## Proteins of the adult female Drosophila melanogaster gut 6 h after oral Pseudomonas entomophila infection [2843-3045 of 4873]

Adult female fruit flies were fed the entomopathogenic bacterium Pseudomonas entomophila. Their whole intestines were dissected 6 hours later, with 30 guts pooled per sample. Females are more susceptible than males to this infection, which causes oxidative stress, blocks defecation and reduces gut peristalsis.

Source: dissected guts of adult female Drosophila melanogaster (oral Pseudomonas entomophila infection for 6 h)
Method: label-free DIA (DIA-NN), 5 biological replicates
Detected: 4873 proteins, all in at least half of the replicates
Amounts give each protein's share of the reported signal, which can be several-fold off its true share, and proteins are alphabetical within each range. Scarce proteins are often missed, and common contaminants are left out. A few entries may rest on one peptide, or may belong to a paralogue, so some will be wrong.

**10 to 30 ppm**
gene,accession,name,matched species
Aatf,Q9VM95,Protein Aatf,Drosophila melanogaster
aay,Q9VSY6,Phosphoserine phosphatase,Drosophila melanogaster
alc,A1Z7Q8,"Alicorn, isoform A",Drosophila melanogaster
Alg1,Q9VEE9,"ALG1, chitobiosyldiphosphodolichol beta-mannosyltransferase",Drosophila melanogaster
Alg3,Q27333,"Dolichyl-P-Man:Man5GlcNAc2-PP-dolichol alpha-1,3-mannosyltransferase Alg3",Drosophila melanogaster
alpha-Cat,P35220,Catenin alpha,Drosophila melanogaster
Amun,Q9VYV4,"Amun, isoform A",Drosophila melanogaster
anne,A8DZ26,Cation-transporting ATPase,Drosophila melanogaster
argH,Q1I314,Argininosuccinate lyase,Pseudomonas entomophila
Ask1,Q9VDS9,"Apoptotic signal-regulating kinase 1, isoform C",Drosophila melanogaster
asrij,Q9W1X9,OCIA domain-containing protein 1,Drosophila melanogaster
astB,Q1I6Z6,N-succinylarginine dihydrolase,Pseudomonas entomophila
ATP7,Q9VYT4,P-type Cu(+) transporter,Drosophila melanogaster
ATP8A,B7YZF8,Phospholipid-transporting ATPase,Drosophila melanogaster
BcDNA:GH19585,Q7JWR4,GH19585p,Drosophila melanogaster
BcDNA:LP01183,Q9VX57,CG8661 protein,Drosophila melanogaster
BEST:GH10831,Q6NMY2,RH54371p,Drosophila melanogaster
BEST:GM10035,Q7PLP5,"Uncharacterized protein, isoform C",Drosophila melanogaster
betB,Q1IG69,Betaine aldehyde dehydrogenase,Pseudomonas entomophila
BG:DS09217.4,M9NF32,Leucine carboxyl methyltransferase 1,Drosophila melanogaster
Blos1,A1Z9S1,Biogenesis of lysosome-related organelles complex 1 subunit 1,Drosophila melanogaster
BNIP3,Q9VPD6,"BNIP3, isoform A",Drosophila melanogaster
bys,P51406,Bystin,Drosophila melanogaster
Cbp20,Q9V3L6,Nuclear cap-binding protein subunit 2,Drosophila melanogaster
Ccm3,Q9VF70,Cerebral cavernous malformation 3,Drosophila melanogaster
CG14646-RA,F2FBC0,GEO13452p1,Drosophila melanogaster
CG15774,Q9W490,FI04818p,Drosophila melanogaster
CG17528,Q7PLI7,Serine/threonine-protein kinase CG17528,Drosophila melanogaster
CG17683,Q8SYS7,Probable cytosolic Fe-S cluster assembly factor CG17683,Drosophila melanogaster
CG2691,Q9VYA7,RRP12-like protein,Drosophila melanogaster
CG2811,Q9W0Y2,Putative gamma-glutamylcyclotransferase CG2811,Drosophila melanogaster
CG30491;CG30495,Q7JUS1,NADP-retinol dehydrogenase,Drosophila melanogaster
CG32669,P83740,Putative sodium-dependent multivitamin transporter,Drosophila melanogaster
CG32689,X2JEC6,"Uncharacterized protein, isoform H",Drosophila melanogaster
CG33187,Q8INP3,"Uncharacterized protein, isoform B",Drosophila melanogaster
CG5543,Q9W1J3,Gastrulation defective protein 1 homolog,Drosophila melanogaster
CG5641,Q9VG73,Interleukin enhancer-binding factor 2 homolog,Drosophila melanogaster
CG6316,Q8SZY9,LD47413p,Drosophila melanogaster
CG6994,Q8SY39,ATP-dependent RNA helicase,Drosophila melanogaster
cg7903,Q9VAC9,"Uncharacterized protein, isoform A",Drosophila melanogaster
CG8154,M9PF57,"Uncharacterized protein, isoform M",Drosophila melanogaster
cg9143,Q6NQY9,RNA helicase,Drosophila melanogaster
CG9416-PA,Q8MT48,FXNA-like protease,Drosophila melanogaster
CG9524,A8DYY1,"Uncharacterized protein, isoform B",Drosophila melanogaster
CLIP-190,Q9VJE5,Restin homolog,Drosophila melanogaster
Coq4,Q9VVG6,"Ubiquinone biosynthesis protein COQ4 homolog, mitochondrial",Drosophila melanogaster
Coq5,Q9VYF8,"2-methoxy-6-polyprenyl-1,4-benzoquinol methylase, mitochondrial",Drosophila melanogaster
Coq9,Q8MKN0,"Ubiquinone biosynthesis protein COQ9, mitochondrial",Drosophila melanogaster
CSN4,Q9V345,COP9 signalosome complex subunit 4,Drosophila melanogaster
Ctps,Q9VUL1,CTP synthase,Drosophila melanogaster
cu,A8JQX3,Nocturnin,Drosophila melanogaster
Cyp6u1,Q9V979,Probable cytochrome P450 6u1,Drosophila melanogaster
Cyt-b5-r,P19967,Cytochrome b5-related protein,Drosophila melanogaster
dco,O76324,Discs overgrown protein kinase,Drosophila melanogaster
Diedel3,Q9VWM9,"Diedel 3, isoform A",Drosophila melanogaster
Dis3l2,Q8IRJ7,"Dis3 like 3'-5' exoribonuclease 2, isoform C",Drosophila melanogaster
dlp,Q9VUG1,"Dally-like, isoform A",Drosophila melanogaster
Dmel\CG10910,A1ZB18,Uncharacterized protein,Drosophila melanogaster
Dmel\CG11679,Q9VXQ8,GM02445p,Drosophila melanogaster
Dmel\CG13991,Q9VMG8,Uncharacterized protein,Drosophila melanogaster
Dmel\CG14777,Q9W588,IP10007p,Drosophila melanogaster
Dmel\CG1513,A1Z814,Oxysterol-binding protein,Drosophila melanogaster
Dmel\CG15879,Q9W048,AB hydrolase-1 domain-containing protein,Drosophila melanogaster
Dmel\CG16753,Q9VZV8,LD46404p,Drosophila melanogaster
Dmel\CG17192,Q9VB92,IP10831p,Drosophila melanogaster
Dmel\CG17272,Q9VDI3,Myosin-2 essential light chain,Drosophila melanogaster
Dmel\CG1737,Q9VZ00,FI19420p1,Drosophila melanogaster
Dmel\CG18528,Q9VC87,RE57978p,Drosophila melanogaster
Dmel\CG1983,Q9VA97,Pyridoxal phosphate homeostasis protein,Drosophila melanogaster
Dmel\CG2059,Q9W3R8,sn-1-specific diacylglycerol lipase ABHD11,Drosophila melanogaster
Dmel\CG2091,Q9VNH5,m7GpppX diphosphatase,Drosophila melanogaster
Dmel\CG3008,Q9VR42,Serine/threonine-protein kinase RIO3,Drosophila melanogaster
Dmel\CG3436,Q9VPL0,U5 small nuclear ribonucleoprotein 40 kDa protein,Drosophila melanogaster
Dmel\CG4408,Q9VCM8,Zinc carboxypeptidase A 1,Drosophila melanogaster
Dmel\CG5080,Q7K3E2,LD34147p,Drosophila melanogaster
Dmel\CG5323,Q7JVK8,GEO08987p1,Drosophila melanogaster
Dmel\CG6013,Q9VE08,GH10002p,Drosophila melanogaster
Dmel\CG6052,Q9VVJ9,ABC transporter domain-containing protein,Drosophila melanogaster
Dmel\CG6769,Q9VX08,LD10434p,Drosophila melanogaster
Dmel\CG7600,Q9XZ12,Protein FAM91A1,Drosophila melanogaster
Dmel\CG8043,Q9VHN4,GH14121p,Drosophila melanogaster
Dmel\CG8547,Q0E980,"Uncharacterized protein, isoform C",Drosophila melanogaster
Dmel\CG8738,A1Z7H8,Peptidase S1 domain-containing protein,Drosophila melanogaster
Dmel\CG9257,Q9VIG0,Malectin domain-containing protein,Drosophila melanogaster
DmP29,Q9W0X3,LD24657p,Drosophila melanogaster
DmRH27,Q9VTC1,RNA helicase,Drosophila melanogaster
DnaJ-H,M9PD23,"DnaJ homolog, isoform C",Drosophila melanogaster
DS05899.7,M9MSI4,"Uncharacterized protein, isoform B",Drosophila melanogaster
Dsp1,Q24537,High mobility group protein DSP1,Drosophila melanogaster
EG:BACR7A4.13,Q9V3J5,EG:BACR7A4.13 protein,Drosophila melanogaster
egl,Q9W1K4,"Egalitarian, isoform B",Drosophila melanogaster
eIF2Bgamma,A1ZA22,Eukaryotic translation initiation factor 2B subunit gamma,Drosophila melanogaster
EMC8-9,Q9W1Y1,ER membrane protein complex subunit 8/9 homolog,Drosophila melanogaster
Exo70,Q9VSJ8,Exocyst complex component 7,Drosophila melanogaster
FASN2,M9PB21,"Fatty acid synthase 2, isoform B",Drosophila melanogaster
fbp,Q1I3Q0,"Fructose-1,6-bisphosphatase class 1",Pseudomonas entomophila
Fntb,Q9VEV7,Protein farnesyltransferase subunit beta,Drosophila melanogaster
FRG1,Q9VWA8,Protein FRG1 homolog,Drosophila melanogaster
FucTC,P83088,"Alpha-(1,3)-fucosyltransferase C",Drosophila melanogaster
GAPcenA,A8JNN5,"GTPase activating protein and centrosome-associated, isoform B",Drosophila melanogaster
Gba1b,Q8IMY3,Glucosylceramidase,Drosophila melanogaster
GM130,Q9W289,Golgi matrix protein 130 kD,Drosophila melanogaster
gpmI,Q1IG62,"2,3-bisphosphoglycerate-independent phosphoglycerate mutase",Pseudomonas entomophila
Grx3,Q9VJZ6,LD40224p,Drosophila melanogaster
gzl,Q9VI20,E3 ubiquitin-protein ligase Godzilla,Drosophila melanogaster
Hat1,Q0KIB3,Histone acetyltransferase type B catalytic subunit,Drosophila melanogaster
heix,Q9V3R8,UbiA prenyltransferase domain-containing protein 1 homolog,Drosophila melanogaster
hemF,Q1I2G6,Oxygen-dependent coproporphyrinogen-III oxidase,Pseudomonas entomophila
HINT1,Q8STA5,"Histidine triad nucleotide binding protein 1, isoform A",Drosophila melanogaster
Hsp26,P02517,Heat shock protein 26,Drosophila melanogaster
Ipk2,Q9VPR6,Kinase,Drosophila melanogaster
iPLA2-VIA,Q7KUD4,Phospholipase A(2),Drosophila melanogaster
Jon99Ci,P17207,Serine protease 3,Drosophila melanogaster
KdelR,O76767,ER lumen protein-retaining receptor,Drosophila melanogaster
l(1)G0004,Q9VR89,RNA-binding protein pno1,Drosophila melanogaster
l(2)k09848,Q7K4B2,LD47540p,Drosophila melanogaster
l(3)72Dn,M9PFG1,"Lethal (3) 72Dn, isoform B",Drosophila melanogaster
l(3)76BDm,Q9VW22,FI18195p1,Drosophila melanogaster
Larp4B,Q9I7T7,La-related protein Larp4B,Drosophila melanogaster
Lsp1gamma,P11997,Larval serum protein 1 gamma chain,Drosophila melanogaster
lwr,Q7KNM2,Dorsal interacting protein 4,Drosophila melanogaster
mahe,Q9W3M7,RNA helicase,Drosophila melanogaster
mat1,Q9VDC8,ATP synthase subunit C lysine N-methyltransferase,Drosophila melanogaster
metG,Q1IDZ3,Methionine--tRNA ligase,Pseudomonas entomophila
Mical,Q86BA1,[F-actin]-monooxygenase Mical,Drosophila melanogaster
mio,Q9VQ89,GATOR2 complex protein Mio,Drosophila melanogaster
mip120,A1Z9E2,Protein lin-54 homolog,Drosophila melanogaster
mip40,Q7K159,LD06557p,Drosophila melanogaster
mmy,Q9Y0Z0,UDP-N-acetylglucosamine diphosphorylase,Drosophila melanogaster
mRpL21,Q9VVX4,"Mitochondrial ribosomal protein L21, isoform A",Drosophila melanogaster
mRpL34,Q0E959,Large ribosomal subunit protein bL34m,Drosophila melanogaster
mRpL42,Q7K0A0,"Mitochondrial ribosomal protein L42, isoform A",Drosophila melanogaster
mRpL9,Q9VF89,Large ribosomal subunit protein bL9m,Drosophila melanogaster
mRpS16,Q9V6Y3,Small ribosomal subunit protein bS16m,Drosophila melanogaster
mRpS34,Q9VV39,Mitochondrial ribosomal protein S34,Drosophila melanogaster
Mtr4,Q9Y134,RNA helicase,Drosophila melanogaster
Mur29B,Q8IPF8,Mucin related 29B,Drosophila melanogaster
murG,Q1I5B8,UDP-N-acetylglucosamine--N-acetylmuramyl-(pentapeptide) pyrophosphoryl-undecaprenol N-acetylglucosamine transferase,Pseudomonas entomophila
Naa40,Q9VAI4,N-alpha-acetyltransferase 40,Drosophila melanogaster
Naprt,Q9VQX4,Nicotinate phosphoribosyltransferase,Drosophila melanogaster
Ncc69,M9PI37,"Sodium chloride cotransporter 69, isoform E",Drosophila melanogaster
ND-AGGG,Q7PL91,GEO11417p1,Drosophila melanogaster
Nepl18,Q9VAS2,Neprilysin-like 18,Drosophila melanogaster
Nhe2,B7YZY2,Sodium/hydrogen exchanger,Drosophila melanogaster
Not1,A0A0B4LEZ3,"Not1, isoform H",Drosophila melanogaster
Nubpl,Q9V9M8,Iron-sulfur cluster transfer protein Nubpl,Drosophila melanogaster
Nup107,Q9V466,Nuclear pore complex protein Nup107,Drosophila melanogaster
Nup154,Q9V463,Nuclear pore complex protein Nup154,Drosophila melanogaster
Nup98-96,Q9VCH5,Nuclear pore complex protein Nup98-Nup96,Drosophila melanogaster
nusB,Q1IFL9,Transcription antitermination protein NusB,Pseudomonas entomophila
Oga,Q9VDC9,O-GlcNAcase,Drosophila melanogaster
opm,Q9VXY9,"Opossum, isoform A",Drosophila melanogaster
p115,Q9W3N6,General vesicular transport factor p115,Drosophila melanogaster
P5cr,Q9V3F8,Pyrroline-5-carboxylate reductase,Drosophila melanogaster
Paip1,Q7K581,SD01637p,Drosophila melanogaster
par-6,O97111,LD29223p,Drosophila melanogaster
Pax,Q2PDT4,Paxillin,Drosophila melanogaster
Pect,Q9VK25,Ethanolamine-phosphate cytidylyltransferase,Drosophila melanogaster
Pex5,O46085,Peroxisomal targeting signal 1 receptor,Drosophila melanogaster
Phyhd1,Q9VGY8,Uncharacterized protein,Drosophila melanogaster
PIG-Wb,Q9W096,Phosphatidylinositol-glycan biosynthesis class W protein,Drosophila melanogaster
Polr1B,P20028,DNA-directed RNA polymerase I subunit RPA2,Drosophila melanogaster
Ptpa,Q9VQQ0,Serine/threonine-protein phosphatase 2A activator,Drosophila melanogaster
Ptpmeg2,Q9W323,Tyrosine-protein phosphatase non-receptor type 9,Drosophila melanogaster
pyrD,Q1ICL4,Dihydroorotate dehydrogenase (quinone),Pseudomonas entomophila
Rab14,Q86BK8,Ras-related protein Rab-14,Drosophila melanogaster
Rab30,Q9VM50,Ras-related protein Rab-30,Drosophila melanogaster
RagC-D,Q7K519,GH16429p,Drosophila melanogaster
Ranbp21,Q9VWE7,LD26789p,Drosophila melanogaster
RanBPM,Q4Z8K6,Ran-binding proteins 9/10 homolog,Drosophila melanogaster
RanGAP,Q9VIW3,Ran GTPase-activating protein,Drosophila melanogaster
Rbp1-like,M9MS48,"Rbp1-like, isoform B",Drosophila melanogaster
RhoGEF2,A1ZAN6,"Rho guanine nucleotide exchange factor 2, isoform D",Drosophila melanogaster
RnrL,P48591,Ribonucleoside-diphosphate reductase large subunit,Drosophila melanogaster
Rtn4ip1,Q8IPZ3,"NAD(P)H oxidoreductase RTN4IP1, mitochondrial",Drosophila melanogaster
S6k,Q94533,Ribosomal protein S6 kinase,Drosophila melanogaster
Sarm,Q6IDD9,NAD(+) hydrolase sarm1,Drosophila melanogaster
Sec20,Q9VNI9,IP18173p,Drosophila melanogaster
Sec3,Q9VVG4,Exocyst complex component 1,Drosophila melanogaster
Sec8,Q9VNH6,Exocyst complex component 4,Drosophila melanogaster
shep,Q8MSV2,Protein alan shepard,Drosophila melanogaster
SKI3,Q6NNB2,LP07472p,Drosophila melanogaster
slgA,Q04499,"Proline dehydrogenase 1, mitochondrial",Drosophila melanogaster
SNRPG,Q9VXE0,Probable small nuclear ribonucleoprotein G,Drosophila melanogaster
Srp54,Q9VL71,LD29830p,Drosophila melanogaster
Sxl,P19339,Protein sex-lethal,Drosophila melanogaster
Syf2,Q9V5Q4,Pre-mRNA-splicing factor Syf2,Drosophila melanogaster
Syx1A,Q24547,Syntaxin-1A,Drosophila melanogaster
Tao,Q0KHQ5,Serine/threonine-protein kinase Tao,Drosophila melanogaster
Tbc1d8-9,Q9VP46,GH16847p,Drosophila melanogaster
Tmem186,Q059A4,Transmembrane protein 186,Drosophila melanogaster
Tnpo-SR,Q9VQG0,Transportin-3,Drosophila melanogaster
Torsin,O77277,Torsin-like protein,Drosophila melanogaster
Traf-like,Q8IR14,RE66324p,Drosophila melanogaster
trio,Q7KVD1,"Trio, isoform A",Drosophila melanogaster
Trpml,Q9VW35,SD02261p,Drosophila melanogaster
tst,Q9VCH8,LD23303p,Drosophila melanogaster
UbcE2M,Q9VSF3,Nedd8-conjugating enzyme UbcE2M,Drosophila melanogaster
Ublcp1,Q9XZ16,Ubiquitin-like domain-containing CTD phosphatase 1,Drosophila melanogaster
Ufsp2,Q9VUR0,Probable Ufm1-specific protease 2,Drosophila melanogaster
Ugt35B1,Q9VGT0,UDP-glucuronosyltransferase,Drosophila melanogaster
Ugt37C2,Q9VJI0,"UDP-glycosyltransferase family 37 member C2, isoform A",Drosophila melanogaster
ZnT49B,A1Z935,Zinc transporter 9,Drosophila melanogaster